Saccharomyces cerevisiae SEC8 (Exocyst complex component SEC8) [P32855]

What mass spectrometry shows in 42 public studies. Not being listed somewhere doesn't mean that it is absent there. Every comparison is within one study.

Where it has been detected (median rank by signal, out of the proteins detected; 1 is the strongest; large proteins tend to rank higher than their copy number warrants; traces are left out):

- cultured cells  #1900 of 3600 (36 studies, middle half 1500 to 2300)

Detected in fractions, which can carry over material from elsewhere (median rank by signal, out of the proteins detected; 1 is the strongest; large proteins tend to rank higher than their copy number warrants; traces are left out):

- cultured cells, crude membranes  #640 of 3500 (1 study)
- cultured cells, insoluble fraction  #760 of 3300 (1 study)
- cultured cells, chromatin  #910 of 4600 (1 study)
- cultured cells, ER membranes, Rtn1 immunoisolation  #660 of 2300 (1 study)
- cultured cells, 78,000 g pellet  #730 of 2800 (1 study)
- cultured cells, carbonate-washed membranes  #770 of 2900 (1 study)
- cultured cells, soluble fraction  #770 of 2700 (1 study)
- cultured cells, nucleus  #880 of 3400 (1 study)
- cultured cells, 12,000 g pellet  #1100 of 3600 (1 study)

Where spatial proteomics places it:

- plasma membrane  yeast cells

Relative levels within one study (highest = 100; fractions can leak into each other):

- fractions of cultured cells: ER membranes, Rtn1 immunoisolation 100, crude membranes 71, carbonate-washed membranes 64, whole 30

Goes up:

- 42 °C for 30 min vs 25 °C, in soluble fraction of Saccharomyces cerevisiae cultures: 2.2-fold (n=6)

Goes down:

- 42 °C for 60 min vs 25 °C, Hsf1-depleted Msn2/4-deleted cells, in Saccharomyces cerevisiae cells: quantified only in Mutant soluble 25C (n=3)

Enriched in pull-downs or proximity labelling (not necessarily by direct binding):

- His-Hsc82 pull-down vs untagged strain pull-down, in cobalt-affinity pull-downs from UV-irradiated Saccharomyces cerevisiae W303 cells: quantified only in His-Hsc82 WT (n=3)

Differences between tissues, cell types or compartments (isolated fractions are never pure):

- Elo3-isolated ER membranes vs whole cell lysate, in Saccharomyces cerevisiae cells expressing Elo3 bait grown in SCD complete medium: 2.5-fold higher (n=3)
- Rtn1-isolated ER membranes vs whole cell lysate, in Saccharomyces cerevisiae cells expressing Rtn1 bait grown in SCD complete medium: 2.7-fold higher (n=3)

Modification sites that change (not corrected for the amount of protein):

- S1018 phosphorylation (P32855): nitrogen starvation vs exponential growth, wild type, in Saccharomyces cerevisiae wild-type cells grown in synthetic dextrose complete medium: 1.6-fold lower (n=6)
- S16 phosphorylation (P32855): starvation vs exponential growth, in Saccharomyces cerevisiae BY4741 cells: 3.9-fold lower (n=2)
- T1061 phosphorylation (P32855): nitrogen starvation vs exponential growth, wild type, in Saccharomyces cerevisiae wild-type cells grown in synthetic dextrose complete medium: 1.6-fold higher (n=6)